Lariat debranching enzyme (DBR1), Gallus gallus [A0A452J881]

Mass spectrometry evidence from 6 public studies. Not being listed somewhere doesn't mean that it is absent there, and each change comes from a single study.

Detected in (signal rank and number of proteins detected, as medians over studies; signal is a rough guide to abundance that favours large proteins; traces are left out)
* midbrain: #1500 of 5800 (1 study)
* chondrogenic micromass culture: #2300 of 5900 (1 study)
* DT40 cells: #2400 of 5100 (2 studies, 1900 to 2800)
* brain: #3800 of 6300 (1 study)

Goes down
* chondrogenic micromass cultures from chicken embryonic limb bud chondroprogenitor cells | day 15 vs day 1 of chondrogenic culture | 1.9-fold (n=3)

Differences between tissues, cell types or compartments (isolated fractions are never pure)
* Gallus gallus embryo cells | migrasomes (collagen) vs cell body | 1.6-fold lower (n=3)
* Gallus gallus embryo cells | migrasomes (trypsin) vs cell body | 1.8-fold lower (n=2)